Zinc finger protein 706 (Zfp706) in Rattus norvegicus

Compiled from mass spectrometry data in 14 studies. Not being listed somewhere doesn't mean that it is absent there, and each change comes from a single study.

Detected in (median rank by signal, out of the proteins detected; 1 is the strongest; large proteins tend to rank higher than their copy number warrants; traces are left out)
  PC12 cells [#810 of 3900 (1 study)]
  heart primordium [#1300 of 7200 (1 study)]
  primitive heart tube [#1500 of 7100 (1 study)]
  testis [#1700 of 5600 (1 study)]
  submandibular gland [#1800 of 4700 (1 study)]
  skeletal muscle [#1600 of 3400 (1 study)]
  lung [#3100 of 7600 (2 studies, 1800 to 4300)]
  kidney [#3100 of 7300 (3 studies, 1600 to 3700)]
  INS-1E cells [#3700 of 10000 (1 study)]
  spinal cord [#3900 of 7100 (1 study)]
  liver [#3600 of 5900 (2 studies, 3000 to 4300)]
  neurointermediate lobe of pituitary [#4200 of 7400 (2 studies, 3800 to 4600)]
  glomerulus [#4200 of 6200 (1 study)]
  bone marrow mesenchymal stromal cells [#4700 of 7300 (1 study)]

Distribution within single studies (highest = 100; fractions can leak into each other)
  skeletal muscle 100, kidney 50, testis 44, lung 37
  fractions of INS-1E cells: cytoplasm 100, whole 62, membranes 42, nucleus 9

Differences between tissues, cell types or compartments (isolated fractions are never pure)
  membrane fraction vs total lysate — Rattus norvegicus INS-1E cells — 1.8× lower (n=3)
  nucleus vs total lysate — Rattus norvegicus INS-1E cells — 7.3× lower (n=3)
  leg muscle vs kidney — Rattus norvegicus — 2.2× higher (n=4)